## Arabidopsis thaliana DDL FHA domain-containing protein DDL

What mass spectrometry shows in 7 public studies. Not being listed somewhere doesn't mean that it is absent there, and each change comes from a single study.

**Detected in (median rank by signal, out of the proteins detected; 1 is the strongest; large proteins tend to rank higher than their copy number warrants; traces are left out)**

- seedling — rank 2900 of 5800 (2 studies, 2200 to 3700)
- seed — rank 4300 of 7800 (1 study)

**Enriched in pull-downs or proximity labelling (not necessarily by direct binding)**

- anti-FLAG pull-downs from flowers of Arabidopsis thaliana; NRPD1-3xFLAG pull-down vs nrpd1-3 mutant without tag: quantified only in NRPD1 WT (n=3)
- anti-GFP pull-downs from nuclear extracts of induced inflorescences of Arabidopsis thaliana pSPL:SPL-GFP pAP1:AP1-GR ap1 cal plants at 9 days after induction vs nuclear extracts of induced inflorescences of Arabidopsis thaliana pSPL:SPL-GFP pAP1:AP1-GR ap1 cal plants at 9 days after induction; SPL-GFP anti-GFP pull-down vs input: 32-fold (n=4)
- streptavidin pull-downs from 10-day-old Arabidopsis thaliana seedlings; ACINUS-TurboID vs TurboID-YFP control: 20-fold (n=3)
- streptavidin pull-downs from 10-day-old Arabidopsis thaliana seedlings; PININ-TurboID vs TurboID-YFP control: 7.7-fold (n=3)
- streptavidin pull-downs from 10-day-old Arabidopsis thaliana seedlings; SR45-TurboID vs TurboID-YFP control: 19-fold (n=3)
- streptavidin pull-downs from biotin-treated Arabidopsis thaliana seedlings expressing TurboID fusions; RSB-TurboID pull-down vs YFP-TurboID control: 18-fold (n=3)